## Protein changes in human gingival fibroblasts 72 hours after HSV-1 infection (1 to 379 of 759)

Cultured human gingival fibroblasts were infected with herpes simplex virus type 1 (HSV-1), and their proteome at 72 h was compared with that at 0 h by data-independent acquisition mass spectrometry. This is a late stage of infection. By then the antiviral interferon response is established, and the virus has had three days to reshape host cell functions.

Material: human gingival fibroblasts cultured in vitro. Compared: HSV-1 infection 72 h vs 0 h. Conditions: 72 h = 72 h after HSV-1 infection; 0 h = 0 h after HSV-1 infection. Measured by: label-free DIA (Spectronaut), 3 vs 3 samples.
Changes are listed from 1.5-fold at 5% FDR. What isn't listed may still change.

Of 5197 proteins compared, 377 were higher and 382 lower in “72 h” than in “0 h”.

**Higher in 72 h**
  MX1 – Interferon-induced GTP-binding protein Mx1: 53x, 3/3 agree
  IFIT2 – Interferon-induced protein with tetratricopeptide repeats 2: 33x, 3/3 agree
  IFIT1 – Antiviral innate immune response effector IFIT1: 29x, 3/3 agree
  TFPI2 – Tissue factor pathway inhibitor 2: 26x, 3/3 agree
  PTGS2 – Prostaglandin G/H synthase 2: 25x, 3/3 agree
  ISG15 – Ubiquitin-like protein ISG15: 25x, 3/3 agree
  IFIT3 – Interferon-induced protein with tetratricopeptide repeats 3: 22x, 3/3 agree
  CXCL8 – Multifunctional fusion protein: 17x, 3/3 agree
  CMPK2 – UMP-CMP kinase 2, mitochondrial: 16x, 3/3 agree
  MB2 – Metastasis related protein: 16x, 3/3 agree
  CXCL1 – Growth-regulated alpha protein: 13x, 3/3 agree
  OASL – 2'-5'-oligoadenylate synthase-like protein: 11x, 3/3 agree
  TNFAIP6 – Tumor necrosis factor-inducible gene 6 protein: 9.1x, 3/3 agree
  RIGI – Antiviral innate immune response receptor RIG-I: 8.5x, 3/3 agree
  OAS2 – 2'-5' oligoadenylate synthase: 8.3x, 3/3 agree
  A8K3J8 – GTP-binding protein: 7.4x, 3/3 agree
  NMES1 – Normal mucosa of esophagus-specific gene 1 protein: 7.1x, 3/3 agree
  RSAD2 – S-adenosylmethionine-dependent nucleotide dehydratase RSAD2: 6.4x, 3/3 agree
  ICAM1 – Intercellular adhesion molecule 1: 6.3x, 3/3 agree
  WARS1 – Tryptophan--tRNA ligase, cytoplasmic: 6.3x, 3/3 agree
  ISG20 – Interferon-stimulated gene 20 kDa protein: 5.3x, 3/3 agree
  B3KVV1 – Thrombomodulin: 5x, 3/3 agree
  SLC15A3 – Solute carrier family 15 member 3: 5x, 3/3 agree
  IL6 – Interleukin-6: 5x, 3/3 agree
  B4DYN8 – Interferon-induced protein 44: 5x, 3/3 agree
  HELZ2 – 3'-5' exoribonuclease HELZ2: 4.9x, 3/3 agree
  H1-2 – Histone H1.2: 4.8x, 3/3 agree
  B2R7Y0 – cDNA, FLJ93654, highly similar to Homo sapiens serpin peptidase inhibitor, clade B (ovalbumin), member 2 (SERPINB2), mRNA: 4.7x, 3/3 agree
  TNFAIP3 – Ubiquitinyl hydrolase 1: 4.7x, 3/3 agree
  PLSCR1 – Phospholipid scramblase: 4.7x, 3/3 agree
  ADAMTS4 – A disintegrin and metalloproteinase with thrombospondin motifs 4: 4.7x, 3/3 agree
  GBP1 – Guanylate-binding protein 1: 4.4x, 3/3 agree
  LYZ – Lysozyme C: 4.3x, 3/3 agree
  MTFMT – Methionyl-tRNA formyltransferase, mitochondrial: 4x, 3/3 agree
  HLA-F – HLA class I histocompatibility antigen, alpha chain F: 3.9x, 3/3 agree
  B2RBL3 – Thymidine phosphorylase: 3.5x, 3/3 agree
  IL7R – Interleukin-7 receptor subunit alpha: 3.5x, 3/3 agree
  THEMIS2 – Protein THEMIS2: 3.4x, 3/3 agree
  B4DI63 – Mimecan: 3.4x, 3/3 agree
  A0A1V0E3W5 – Antigen peptide transporter 1: 3.3x, 3/3 agree
  SIN3B – SIN3 transcription regulator family member B: 3.3x, 2/2 agree
  H1-0 – Histone H1.0: 3.2x, 3/3 agree
  PLEKHA4 – Pleckstrin homology domain-containing family A member 4: 3.2x, 3/3 agree
  TAPBP – Tapasin: 3.1x, 3/3 agree
  A0A384NL29 – Superoxide dismutase: 3.1x, 3/3 agree
  HLA-A – HLA class I histocompatibility antigen, A alpha chain: 3.1x, 3/3 agree
  OTUD7B – OTU domain-containing protein 7B: 3.1x, 3/3 agree
  PAG1 – Phosphoprotein associated with glycosphingolipid-enriched microdomains 1: 3.1x, 3/3 agree
  NAMPT – Nicotinamide phosphoribosyltransferase: 3.1x, 3/3 agree
  A6NGH2 – Sodium/potassium-transporting ATPase subunit beta: 3x, 3/3 agree
  CD55 – Complement decay-accelerating factor: 3x, 3/3 agree
  B4DTY9 – Integrin beta: 2.9x, 3/3 agree
  B3KUP5 – cDNA FLJ40350 fis, clone TESTI2033441, highly similar to Probable ATP-dependent helicase LGP2: 2.9x, 3/3 agree
  A0A6G9EL94 – COL4A1s: 2.9x, 3/3 agree
  ZC3HAV1 – Zinc finger CCCH-type antiviral protein 1: 2.9x, 3/3 agree
  CCL2 – C-C motif chemokine 2: 2.8x, 3/3 agree
  HMGA2 – High mobility group AT-hook 2: 2.8x, 3/3 agree
  MMP3 – Stromelysin-1: 2.8x, 3/3 agree
  HLA-C – HLA class I histocompatibility antigen, C alpha chain: 2.8x, 3/3 agree
  TAP2 – Antigen peptide transporter 2: 2.8x, 3/3 agree
  B2R6I6 – Stanniocalcin-1: 2.7x, 3/3 agree
  DDX60 – RNA helicase: 2.7x, 3/3 agree
  B4DPH5 – Aminopeptidase N: 2.7x, 3/3 agree
  FGF2 – Fibroblast growth factor: 2.7x, 3/3 agree
  A8K2S5 – Monoacylglycerol lipase ABHD2: 2.6x, 3/3 agree
  CTSS – Cathepsin S: 2.6x, 3/3 agree
  GPC4 – Glypican-4: 2.6x, 3/3 agree
  TREX1 – Exodeoxyribonuclease III: 2.6x, 3/3 agree
  STAT1 – Signal transducer and activator of transcription: 2.6x, 3/3 agree
  SERPINB9 – Serpin B9: 2.5x, 3/3 agree
  IGFBP3 – Insulin-like growth factor-binding protein 3: 2.5x, 3/3 agree
  B4DVE1 – Galectin-3-binding protein: 2.5x, 3/3 agree
  AGRN – Agrin: 2.5x, 3/3 agree
  B2M – Beta-2-microglobulin: 2.5x, 3/3 agree
  ITGA2 – Integrin alpha-2: 2.4x, 3/3 agree
  B3KUZ5 – Cdc42 effector protein 2: 2.4x, 3/3 agree
  RAP1A – Ras-related protein Rap-1A: 2.4x, 3/3 agree
  VEGFC – Vascular endothelial growth factor C: 2.4x, 3/3 agree
  B2R6X6 – Peptidyl-prolyl cis-trans isomerase: 2.4x, 3/3 agree
  ITPRIP – Inositol 1,4,5-trisphosphate receptor-interacting protein: 2.4x, 3/3 agree
  UBE2L6 – Ubiquitin/ISG15-conjugating enzyme E2 L6: 2.4x, 3/3 agree
  B4DIT7 – Protein-glutamine gamma-glutamyltransferase 2: 2.4x, 3/3 agree
  BTN2A1 – Butyrophilin subfamily 2 member A1: 2.4x, 3/3 agree
  TNFAIP2 – Tumor necrosis factor alpha-induced protein 2: 2.4x, 3/3 agree
  TMEM179B – Transmembrane protein 179B: 2.3x, 3/3 agree
  ALDH2 – Aldehyde dehydrogenase, mitochondrial: 2.3x, 3/3 agree
  ITGB3 – Integrin beta: 2.3x, 3/3 agree
  RBM42 – RNA-binding protein 42: 2.3x, 3/3 agree
  GBP2 – Guanylate-binding protein 2: 2.3x, 3/3 agree
  CD82 – CD82 antigen: 2.3x, 3/3 agree
  LAP3 – Cytosol aminopeptidase: 2.3x, 3/3 agree
  HK2 – Hexokinase-2: 2.3x, 3/3 agree
  HLA-B – HLA class I histocompatibility antigen, B alpha chain: 2.3x, 3/3 agree
  APOL2 – Apolipoprotein L2: 2.3x, 3/3 agree
  GOLT1B – Vesicle transport protein GOT1B: 2.3x, 3/3 agree
  SESN2 – Sestrin-2: 2.3x, 3/3 agree
  B3KVN0 – Solute carrier family 2, facilitated glucose transporter member 1: 2.2x, 3/3 agree
  IGFBP6 – Insulin-like growth factor-binding protein 6: 2.2x, 3/3 agree
  CALHM5 – Calcium homeostasis modulator protein 5: 2.2x, 3/3 agree
  SAMHD1 – Deoxynucleoside triphosphate triphosphohydrolase SAMHD1: 2.2x, 3/3 agree
  GK – Glycerol kinase: 2.2x, 3/3 agree
  IFITM3 – Interferon induced transmembrane protein 3: 2.2x, 3/3 agree
  B2RE38 – Sialin: 2.2x, 3/3 agree
  SAMD9 – Sterile alpha motif domain-containing protein 9: 2.2x, 3/3 agree
  SAMD9L – Sterile alpha motif domain-containing protein 9-like: 2.1x, 3/3 agree
  A8K669 – Legumain: 2.1x, 3/3 agree
  TRIM21 – E3 ubiquitin-protein ligase TRIM21: 2.1x, 3/3 agree
  AK4 – Adenylate kinase 4, mitochondrial: 2.1x, 3/3 agree
  BASP1 – Brain acid soluble protein 1: 2.1x, 3/3 agree
  UNC93B1 – Protein unc-93 homolog B1: 2.1x, 3/3 agree
  TAPBPL – Tapasin-related protein: 2.1x, 3/3 agree
  RIPK2 – Receptor-interacting serine/threonine-protein kinase 2: 2.1x, 3/3 agree
  OGFR – Opioid growth factor receptor: 2.1x, 3/3 agree
  ALDH1A1 – Aldehyde dehydrogenase 1A1: 2.1x, 3/3 agree
  PNPT1 – Polyribonucleotide nucleotidyltransferase 1, mitochondrial: 2.1x, 3/3 agree
  HERC5 – E3 ISG15--protein ligase HERC5: 2.1x, 3/3 agree
  SHFL – Shiftless antiviral inhibitor of ribosomal frameshifting protein: 2.1x, 3/3 agree
  SLC39A14 – Metal cation symporter ZIP14: 2.1x, 3/3 agree
  B3KT70 – Hexokinase: 2x, 3/3 agree
  SIK3 – Non-specific serine/threonine protein kinase: 2x, 3/3 agree
  NDUFB8 – NADH dehydrogenase [ubiquinone] 1 beta subcomplex subunit 8, mitochondrial: 2x, 3/3 agree
  GMPR – GMP reductase 1: 2x, 3/3 agree
  A8K9T3 – Long-chain-fatty-acid--CoA ligase: 2x, 3/3 agree
  B3KQQ9 – Serine protease 23: 2x, 3/3 agree
  PIK3CB – Phosphatidylinositol 4,5-bisphosphate 3-kinase catalytic subunit beta isoform: 2x, 3/3 agree
  BAG1 – BAG family molecular chaperone regulator 1: 2x, 3/3 agree
  LMF1 – Lipase maturation factor 1: 2x, 3/3 agree
  PML – Protein PML: 2x, 3/3 agree
  IGSF8 – Immunoglobulin superfamily member 8: 2x, 3/3 agree
  PLAUR – Urokinase plasminogen activator surface receptor: 2x, 3/3 agree
  MT2A – Metallothionein-2: 2x, 3/3 agree
  A8K651 – Complement component 1 Q subcomponent-binding protein, mitochondrial: 1.9x, 3/3 agree
  SLC25A5 – ADP/ATP translocase 2: 1.9x, 3/3 agree
  NDUFA11 – NADH dehydrogenase [ubiquinone] 1 alpha subcomplex subunit 11: 1.9x, 3/3 agree
  RELB – Transcription factor RelB: 1.9x, 3/3 agree
  AMPD3 – AMP deaminase 3: 1.9x, 3/3 agree
  A8KA76 – RNA helicase: 1.9x, 3/3 agree
  PTDSS2 – Phosphatidylserine synthase 2: 1.9x, 3/3 agree
  A8K8I8 – 5-cytosine rRNA methyltransferase NSUN4: 1.9x, 3/3 agree
  ABCD1 – ATP-binding cassette sub-family D member 1: 1.9x, 3/3 agree
  B2R748 – Interleukin-1 receptor-associated kinase-like 2: 1.9x, 3/3 agree
  PARP12 – Protein mono-ADP-ribosyltransferase PARP12: 1.9x, 3/3 agree
  KYNU – Kynureninase: 1.9x, 3/3 agree
  ATP5PD – ATP synthase peripheral stalk subunit d, mitochondrial: 1.9x, 3/3 agree
  SLC27A3 – Long-chain fatty acid transport protein 3: 1.9x, 3/3 agree
  FAM40B – Family with sequence similarity 40, member B: 1.9x, 3/3 agree
  GNAI1 – Guanine nucleotide-binding protein G(i) subunit alpha-1: 1.9x, 3/3 agree
  CAV2 – Caveolin-2: 1.9x, 3/3 agree
  B2R8N1 – COP9 signalosome complex subunit 8: 1.9x, 3/3 agree
  RAB9A – Ras-related protein Rab-9A: 1.9x, 3/3 agree
  PRKD2 – Serine/threonine-protein kinase D2: 1.9x, 3/3 agree
  A8K9B9 – cDNA FLJ77391, highly similar to Homo sapiens EH-domain containing 4 (EHD4), mRNA: 1.9x, 3/3 agree
  CISD1 – CDGSH iron-sulfur domain-containing protein 1: 1.9x, 3/3 agree
  TAGLN3 – Transgelin 3: 1.9x, 3/3 agree
  ACSL3 – long-chain-fatty-acid--CoA ligase: 1.9x, 3/3 agree
  SCARB2 – Scavenger receptor class B member 2: 1.9x, 3/3 agree
  CCNK – Cyclin-K: 1.9x, 3/3 agree
  ACSL4 – Long-chain-fatty-acid--CoA ligase 4: 1.9x, 3/3 agree
  CANX – Calnexin: 1.8x, 3/3 agree
  MFSD12 – Major facilitator superfamily domain-containing protein 12: 1.8x, 3/3 agree
  PLAT – T-plasminogen activator: 1.8x, 3/3 agree
  B4DGC1 – cDNA FLJ59877, highly similar to LAG1 longevity assurance homolog 5: 1.8x, 3/3 agree
  CANT1 – Soluble calcium-activated nucleotidase 1: 1.8x, 3/3 agree
  POGLUT2 – Protein O-glucosyltransferase 2: 1.8x, 3/3 agree
  WDR77 – Methylosome protein WDR77: 1.8x, 3/3 agree
  RAB24 – RAB24, member RAS oncogene family: 1.8x, 3/3 agree
  NDUFB6 – NADH dehydrogenase [ubiquinone] 1 beta subcomplex subunit 6: 1.8x, 3/3 agree
  ADPGK – ADP-dependent glucokinase: 1.8x, 3/3 agree
  BRI3BP – BRI3-binding protein: 1.8x, 3/3 agree
  PVR – PVR cell adhesion molecule: 1.8x, 3/3 agree
  SLC12A7 – Solute carrier family 12 member 7: 1.8x, 3/3 agree
  PLCL2 – Inactive phospholipase C-like protein 2: 1.8x, 3/3 agree
  SLC3A2 – Amino acid transporter heavy chain SLC3A2: 1.8x, 3/3 agree
  TMEM85 – ER membrane protein complex subunit 4: 1.8x, 3/3 agree
  B2RBH2 – 5'-nucleotidase: 1.8x, 3/3 agree
  PFKFB3 – 6-phosphofructo-2-kinase/fructose-2,6-biphosphatase 3: 1.8x, 3/3 agree
  PHACTR4 – Phosphatase and actin regulator 4: 1.8x, 3/3 agree
  C1R – Complement subcomponent C1r: 1.8x, 3/3 agree
  APOOL – MICOS complex subunit MIC27: 1.8x, 3/3 agree
  PARP10 – Poly [ADP-ribose] polymerase: 1.8x, 3/3 agree
  TMBIM1 – Transmembrane BAX inhibitor motif containing 1: 1.8x, 3/3 agree
  YRDC – Threonylcarbamoyl-AMP synthase: 1.8x, 3/3 agree
  PLIN2 – Perilipin-2: 1.8x, 3/3 agree
  SLC7A5 – Large neutral amino acids transporter small subunit 1: 1.8x, 3/3 agree
  SEC22A – Vesicle-trafficking protein SEC22a: 1.8x, 3/3 agree

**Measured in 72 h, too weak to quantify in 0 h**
  CXCL10 – C-X-C motif chemokine 10: 3/3 replicates
  CXCL11 – C-X-C motif chemokine 11: 3/3 replicates
  CCL20 – C-C motif chemokine 20: 3/3 replicates
  CXCL5 – C-X-C motif chemokine 5: 3/3 replicates
  NUP210 – Nuclear pore membrane glycoprotein 210: 3/3 replicates
  B2R880 – ADP-ribosyl cyclase/cyclic ADP-ribose hydrolase 1: 3/3 replicates
  ARHGAP27 – Rho GTPase-activating protein 27: 3/3 replicates
  NPNT – Nephronectin: 3/3 replicates
  TNFSF10 – Tumor necrosis factor ligand superfamily member 10: 3/3 replicates
  RTP4 – Receptor-transporting protein 4: 3/3 replicates

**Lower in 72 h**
  CDC42EP4 – Cdc42 effector protein 4: 21x, 3/3 agree
  KIF20A – Kinesin-like protein KIF20A: 7.1x, 3/3 agree
  SCD – Stearoyl-CoA desaturase: 6.6x, 3/3 agree
  SELENOH – Selenoprotein H: 5.6x, 3/3 agree
  ATP6V0C – V-type proton ATPase proteolipid subunit: 5x, 3/3 agree
  C19orf47 – Chromosome 19 open reading frame 47: 4.9x, 3/3 agree
  PSMG4 – Proteasome assembly chaperone 4: 4.5x, 3/3 agree
  FADS2 – Acyl-CoA 6-desaturase: 4.4x, 3/3 agree
  A8K9A5 – Thymidylate synthase: 4x, 3/3 agree
  RRM1 – Ribonucleoside-diphosphate reductase large subunit: 3.9x, 3/3 agree
  PDE6D – Phosphodiesterase 6D: 3.8x, 3/3 agree
  CDC42EP3 – CDC42 effector protein 3: 3.7x, 3/3 agree
  ASF1A – Histone chaperone ASF1A: 3.6x, 3/3 agree
  MKKS – Alternative protein MKKS: 3.6x, 3/3 agree
  PPT1 – Palmitoyl-protein thioesterase 1: 3.6x, 3/3 agree
  AKR1B10 – Aldo-keto reductase family 1 member B10: 3.6x, 3/3 agree
  TPM2 – Beta tropomyosin isoform: 3.6x, 3/3 agree
  PSD3 – Pleckstrin and Sec7 domain containing 3: 3.6x, 3/3 agree
  CTHRC1 – Collagen triple helix repeat-containing protein 1: 3.5x, 3/3 agree
  COL1A2 – Collagen, type I, alpha 2, isoform CRA_c: 3.4x, 3/3 agree
  ATP5MF – ATP synthase F(0) complex subunit f, mitochondrial: 3.4x, 3/3 agree
  APBB2 – Amyloid beta protein-binding family B member 2 isoform 1: 3.3x, 3/3 agree
  B4DP77 – 28S ribosomal protein S10, mitochondrial: 3.2x, 3/3 agree
  MXRA8 – Matrix remodeling-associated protein 8: 3.2x, 3/3 agree
  COL1A1 – Collagen alpha-1(I) chain: 3.2x, 3/3 agree
  B2R4A5 – 28S ribosomal protein S14, mitochondrial: 3.1x, 3/3 agree
  RBM3 – RNA-binding protein 3: 3.1x, 3/3 agree
  UHRF1 – RING-type E3 ubiquitin transferase: 3.1x, 3/3 agree
  B2R4N3 – Ubiquitin-like protein 5: 3x, 3/3 agree
  PGLYRP2 – N-acetylmuramoyl-L-alanine amidase: 3x, 3/3 agree
  ADI1 – Acireductone dioxygenase: 3x, 3/3 agree
  ACTB – Actin beta: 2.9x, 3/3 agree
  AOC3 – Amine oxidase [copper-containing] 3: 2.8x, 3/3 agree
  ALDOB – Fructose-bisphosphate aldolase: 2.8x, 3/3 agree
  FBLN1 – Fibulin-1: 2.8x, 3/3 agree
  TPM1 – Tropomyosin 1 (Alpha) isoform 4: 2.8x, 3/3 agree
  SNX21 – Sorting nexin family member 21: 2.7x, 3/3 agree
  B4DGT4 – Histone deacetylase: 2.7x, 3/3 agree
  ZMAT2 – Zinc finger matrin-type protein 2: 2.6x, 3/3 agree
  RYBP – RING1 and YY1-binding protein: 2.6x, 3/3 agree
  B4E086 – Kinetochore protein Spc24: 2.6x, 3/3 agree
  MRTFA – Myocardin related transcription factor A: 2.5x, 3/3 agree
  CD248 – Endosialin: 2.5x, 3/3 agree
  MAP7D3 – MAP7 domain containing 3: 2.5x, 3/3 agree
  NFIX – Nuclear factor 1: 2.4x, 3/3 agree
  LSM5 – U6 snRNA-associated Sm-like protein LSm5: 2.4x, 3/3 agree
  B3KWN0 – cDNA FLJ43389 fis, clone OCBBF2007068, highly similar to Ankyrin repeat domain-containing protein 52: 2.4x, 3/3 agree
  NLRP10 – NACHT, LRR and PYD domains-containing protein 10: 2.4x, 3/3 agree
  ZFP36L2 – mRNA decay activator protein ZFP36L2: 2.4x, 3/3 agree
  NPM3 – Nucleoplasmin-3: 2.3x, 3/3 agree
  CIRBP – Cold-inducible RNA-binding protein: 2.3x, 3/3 agree
  HDLBP – Vigilin: 2.3x, 3/3 agree
  COL12A1 – Collagen alpha-1(XII) chain: 2.3x, 3/3 agree
  PROS1 – Vitamin K-dependent protein S: 2.3x, 3/3 agree
  B2R950 – cDNA, FLJ94213, highly similar to Homo sapiens pregnancy-zone protein (PZP), mRNA: 2.3x, 3/3 agree
  DHRS3 – Short-chain dehydrogenase/reductase 3: 2.2x, 3/3 agree
  B4DPP8 – cDNA FLJ53075, highly similar to Kininogen-1: 2.2x, 3/3 agree
  PDGFRB – Platelet-derived growth factor receptor beta: 2.2x, 3/3 agree
  MEGF6 – Multiple epidermal growth factor-like domains protein 6: 2.2x, 3/3 agree
  DDX56 – RNA helicase: 2.2x, 3/3 agree
  FAM111A – FAM111 trypsin like peptidase A: 2.2x, 3/3 agree
  CXCL12 – Stromal cell-derived factor 1: 2.2x, 3/3 agree
  LSM14A – Protein LSM14 homolog A: 2.2x, 3/3 agree
  COL16A1 – Collagen alpha-1(XVI) chain: 2.2x, 3/3 agree
  B5FX47 – 4-hydroxyphenylpyruvate dioxygenase: 2.2x, 3/3 agree
  METTL2A – tRNA N(3)-cytidine methyltransferase METTL2A: 2.2x, 3/3 agree
  LSM14B – LSM family member 14B: 2.2x, 3/3 agree
  PTK7 – Inactive tyrosine-protein kinase 7: 2.2x, 3/3 agree
  MAD2L1 – Mitotic spindle assembly checkpoint protein MAD2A: 2.2x, 3/3 agree
  A0A8E7SLS1 – 6-pyruvoyl tetrahydrobiopterin synthase: 2.1x, 3/3 agree
  B4DFW1 – CCN family member 3: 2.1x, 3/3 agree
  UBTF – Upstream binding transcription factor: 2.1x, 3/3 agree
  DCAF6 – DDB1- and CUL4-associated factor 6: 2.1x, 3/3 agree
  RPL22L1 – Ribosomal protein L22 like 1: 2.1x, 3/3 agree
  PRSS12 – Neurotrypsin: 2.1x, 3/3 agree
  CYP1B1 – Cytochrome P450 1B1: 2.1x, 3/3 agree
  CTSK – Cathepsin K: 2.1x, 3/3 agree
  GLG1 – Golgi apparatus protein 1: 2.1x, 3/3 agree
  A8K273 – cDNA FLJ75534: 2.1x, 3/3 agree
  B2R7U4 – Heme oxygenase: 2.1x, 3/3 agree
  A0A1U9X8U3 – WD repeat-containing protein 46: 2.1x, 3/3 agree
  NDFIP1 – NEDD4 family-interacting protein 1: 2x, 3/3 agree
  MYL9 – Myosin regulatory light polypeptide 9: 2x, 3/3 agree
  B7Z1I4 – cDNA FLJ57258, highly similar to Neurotrimin: 2x, 3/3 agree
  ADIRF – Adipogenesis regulatory factor: 2x, 3/3 agree
  IL6ST – Interleukin-6 receptor subunit beta: 2x, 3/3 agree
  B4DTH2 – Fibronectin: 2x, 3/3 agree
  XRCC5 – X-ray repair cross-complementing protein 5: 2x, 3/3 agree
  COMMD2 – COMM domain-containing protein 2: 2x, 3/3 agree
  CASTOR2 – Cytosolic arginine sensor for mTORC1 subunit 2: 2x, 3/3 agree
  B2R6E2 – Programmed cell death protein 4: 2x, 3/3 agree
  HSBP1 – Heat shock factor-binding protein 1: 2x, 3/3 agree
  SLC25A32 – Solute carrier family 25 member 32: 2x, 3/3 agree
  RCL1 – RNA 3'-terminal phosphate cyclase-like protein: 2x, 3/3 agree
  A8K2E3 – Leptin receptor: 2x, 3/3 agree
  PRUNE2 – Protein prune homolog 2: 2x, 3/3 agree
  PBK – Lymphokine-activated killer T-cell-originated protein kinase: 2x, 3/3 agree
  OAT – Ornithine aminotransferase, mitochondrial: 2x, 3/3 agree
  GSN – Macrophage-capping protein: 2x, 3/3 agree
  B4E2I9 – Semaphorin-3C: 2x, 3/3 agree
  PTP4A1 – protein-tyrosine-phosphatase: 2x, 3/3 agree
  LCP1 – Plastin-2: 1.9x, 3/3 agree
  DNAJB7 – DnaJ homolog subfamily B member 7: 1.9x, 3/3 agree
  ZMYM3 – Zinc finger MYM-type containing 3: 1.9x, 3/3 agree
  PDGFRA – Platelet-derived growth factor receptor alpha: 1.9x, 3/3 agree
  B4DDJ6 – cDNA FLJ59838: 1.9x, 3/3 agree
  COPRS – Coordinator of PRMT5 and differentiation stimulator: 1.9x, 3/3 agree
  NUCB1 – Nucleobindin-1: 1.9x, 3/3 agree
  B4DUV1 – Fibulin-1: 1.9x, 3/3 agree
  CD109 – CD109 antigen: 1.9x, 3/3 agree
  DYNLT3 – Dynein light chain Tctex-type 3: 1.9x, 3/3 agree
  PHAX – Phosphorylated adapter RNA export protein: 1.9x, 3/3 agree
  MRPL34 – 39S ribosomal protein L34, mitochondrial: 1.9x, 3/3 agree
  RASSF2 – Ras association domain-containing protein 2: 1.9x, 3/3 agree
  LRP1 – Prolow-density lipoprotein receptor-related protein 1: 1.9x, 3/3 agree
  B3KR97 – Low density lipoprotein receptor adapter protein 1: 1.9x, 3/3 agree
  C12orf57 – Protein C10: 1.9x, 3/3 agree
  SHOC2 – Leucine-rich repeat protein SHOC-2: 1.9x, 3/3 agree
  SYT-SSX1 – Fusion protein SYT-SSX1: 1.9x, 3/3 agree
  PUDP – Pseudouridine-5'-phosphatase: 1.9x, 3/3 agree
  FEZ2 – Fasciculation and elongation protein zeta 2: 1.9x, 3/3 agree
  DPYS – Dihydropyrimidinase: 1.9x, 3/3 agree
  ARHGEF6 – ARHGEF6: 1.9x, 3/3 agree
  KIF4B – Chromosome-associated kinesin KIF4B: 1.9x, 3/3 agree
  LTBP2 – Latent-transforming growth factor beta-binding protein 2: 1.9x, 3/3 agree
  PTPRF – Receptor-type tyrosine-protein phosphatase F: 1.9x, 3/3 agree
  A8KA16 – Coiled-coil domain-containing protein 80: 1.9x, 3/3 agree
  JPT1 – Jupiter microtubule associated homolog 1: 1.9x, 3/3 agree
  GALNT5 – Polypeptide N-acetylgalactosaminyltransferase 5: 1.9x, 3/3 agree
  B2RCQ6 – Betaine--homocysteine S-methyltransferase 1: 1.9x, 3/3 agree
  B2R8U0 – cDNA, FLJ94063, highly similar to Homo sapiens activating transcription factor 7 (ATF7), mRNA: 1.9x, 3/3 agree
  A8K2B9 – tRNA-uridine aminocarboxypropyltransferase: 1.9x, 3/3 agree
  FBN2 – Fibrillin-2: 1.9x, 3/3 agree
  A8K4V6 – EKC/KEOPS complex subunit TPRKB: 1.9x, 3/3 agree
  BXDC2 – Ribosome biogenesis protein BRX1 homolog: 1.8x, 3/3 agree
  B2R892 – Creatine kinase: 1.8x, 3/3 agree
  B2RAW0 – cDNA, FLJ95154, highly similar to Homo sapiens disabled homolog 2, mitogen-responsive phosphoprotein (Drosophila) (DAB2), mRNA: 1.8x, 3/3 agree
  WDR43 – WD repeat-containing protein 43: 1.8x, 3/3 agree
  SELENOS – Selenoprotein S: 1.8x, 3/3 agree
  B2R8Y9 – Tissue factor pathway inhibitor: 1.8x, 3/3 agree
  TMEM47 – Transmembrane protein 47: 1.8x, 3/3 agree
  ANKRD50 – Ankyrin repeat domain-containing protein 50: 1.8x, 3/3 agree
  PPIA – Peptidyl-prolyl cis-trans isomerase: 1.8x, 3/3 agree
  PLXNA3 – Plexin-A3: 1.8x, 3/3 agree
  LSM8 – U6 snRNA-associated Sm-like protein LSm8: 1.8x, 3/3 agree
  ERI1 – 3'-5' exoribonuclease 1: 1.8x, 3/3 agree
  PAM – Peptidylglycine alpha-amidating monooxygenase: 1.8x, 3/3 agree
  RPS27A – Ubiquitin-ribosomal protein eS31 fusion protein: 1.8x, 3/3 agree
  WWTR1 – WW domain containing transcription regulator 1: 1.8x, 3/3 agree
  RTL8C – Retrotransposon Gag-like protein 8C: 1.8x, 3/3 agree
  CEMIP – Cell migration-inducing and hyaluronan-binding protein: 1.8x, 3/3 agree
  SPEN – Msx2-interacting protein: 1.8x, 3/3 agree
  ZBTB7A – Zinc finger and BTB domain-containing protein 7A: 1.8x, 3/3 agree
  GAS6 – Growth arrest-specific protein 6: 1.8x, 3/3 agree
  VAMP4 – Vesicle-associated membrane protein 4: 1.8x, 3/3 agree
  MAN1A1 – Mannosyl-oligosaccharide 1,2-alpha-mannosidase IA: 1.8x, 3/3 agree
  LIG1 – DNA ligase: 1.8x, 3/3 agree
  SLIT3 – Slit homolog 3 protein: 1.8x, 3/3 agree
  MYCBP2 – RCR-type E3 ubiquitin transferase: 1.8x, 3/3 agree
  RPS26 – Small ribosomal subunit protein eS26: 1.8x, 3/3 agree
  LOX – Lysyl oxidase homolog: 1.8x, 3/3 agree
  EDF1 – Endothelial differentiation-related factor 1: 1.8x, 3/3 agree
  CBX5 – Chromobox protein homolog 5: 1.8x, 3/3 agree
  SLC31A1 – High affinity copper uptake protein 1: 1.8x, 3/3 agree
  UBXN7 – UBX domain-containing protein 7: 1.8x, 3/3 agree
  SDAD1 – Protein SDA1 homolog: 1.8x, 3/3 agree
  ANAPC5 – Anaphase-promoting complex subunit 5: 1.8x, 3/3 agree
  UTP14A – U3 small nucleolar RNA-associated protein 14 homolog A: 1.8x, 3/3 agree
  RPS29 – Small ribosomal subunit protein uS14: 1.8x, 3/3 agree
  P4HA2 – Procollagen-proline 4-dioxygenase: 1.8x, 3/3 agree
  CD99L2 – CD99 antigen-like protein 2: 1.8x, 3/3 agree
  RPP40 – Ribonuclease P 40kDa subunit, isoform CRA_c: 1.7x, 3/3 agree
  FABP1 – Fatty acid-binding protein, liver: 1.7x, 3/3 agree
  FAM180A – Protein FAM180A: 1.7x, 3/3 agree
  TAGLN – Transgelin: 1.7x, 3/3 agree
  POP4 – Ribonuclease P protein subunit p29: 1.7x, 3/3 agree
  RAPGEF1 – CRK SH3-binding GNRP: 1.7x, 3/3 agree
  ENY2 – Transcription and mRNA export factor ENY2: 1.7x, 3/3 agree
  MRC2 – C-type mannose receptor 2: 1.7x, 3/3 agree
  B4DES6 – Zinc finger protein 512: 1.7x, 3/3 agree
  B3KX20 – Leiomodin-1: 1.7x, 3/3 agree
  B7Z481 – cDNA FLJ54018, highly similar to PDZ and LIM domain protein 5: 1.7x, 3/3 agree
  B7Z787 – cDNA FLJ54765: 1.7x, 3/3 agree
  GGA2 – ADP-ribosylation factor-binding protein GGA2: 1.7x, 3/3 agree

Antiviral interferon-stimulated proteins (MX1, IFIT1, IFIT2, IFIT3, ISG15, CMPK2, OASL, RIG-I) remain among the largest increases, together with IL6, CXCL8, CXCL1 and PTGS2. The proteins that fall include the DNA-synthesis enzymes RRM1 and thymidylate synthase, the mitotic regulators KIF20A and MAD2L1, and the desaturases SCD and FADS2, pointing to arrested growth. The 0 h sample serves as the baseline, so changes linked to time in culture are not separated from those caused by the virus.